# Histone-lysine N-methyltransferase, H3 lysine-4 specific (PF3D7_1221000), Plasmodium falciparum

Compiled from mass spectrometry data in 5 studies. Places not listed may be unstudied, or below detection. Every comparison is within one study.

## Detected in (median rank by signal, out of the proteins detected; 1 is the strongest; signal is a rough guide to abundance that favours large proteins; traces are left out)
- gametocytes  #1400 of 4300 (1 study)
- asexual blood stage (Plasmodium falciparum with Homo sapiens)  #2300 of 5900 (1 study)
- cultured cells  #2200 of 3800 (2 studies, 1700 to 2700)

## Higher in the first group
- GD1 knockout vs wild type, day 5 [Plasmodium falciparum gametocytes in cultured human red blood cells]: 1.9× (n=5)

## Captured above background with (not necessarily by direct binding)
- PF3D7_1451200-GFP pull-down vs control beads [GFP-trap pull-downs from nuclear extract of mixed-stage asexual Plasmodium falciparum 3D7 parasites]: 2.2× (n=4)
- BDP2-HA pull-down vs control beads [anti-HA pull-downs from nuclear extract of mixed-stage asexual Plasmodium falciparum 3D7 parasites]: 5.8× (n=4)
- PfAP2-P-3HA pull-down vs control pull-down [anti-HA immunoprecipitates from Plasmodium falciparum DiCre clone II3 parasites in human erythrocytes at 16 h post-invasion]: 11× (n=3)